Title: PE 22:0_20:4

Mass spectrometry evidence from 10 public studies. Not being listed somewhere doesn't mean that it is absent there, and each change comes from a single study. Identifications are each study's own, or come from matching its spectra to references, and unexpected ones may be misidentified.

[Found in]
• MIA PaCa-2 cells (Homo sapiens) [2 studies]
• ear skin (Mus musculus) [2 studies]
• liver (Mus musculus) [2 studies]
• A549 cells (Homo sapiens) [1 study]
• A549 cells (Homo sapiens with Rickettsia parkeri) [1 study]
• RCC4 cells (Homo sapiens) [1 study]
• kidney (Mus musculus) [1 study]
• small intestine (Mus musculus) [1 study]
• lung airways (Mus musculus) [1 study]
• bone marrow-derived macrophages (Mus musculus) [1 study]

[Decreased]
• Fads2 knockout vs wild type [ear skin of 8-10 week old male C57BL/6J mice]: 3.5x (n=3)
• Fads2 knockout vs wild type [kidney of 8-10 week old male C57BL/6J mice]: 1.6x (n=3)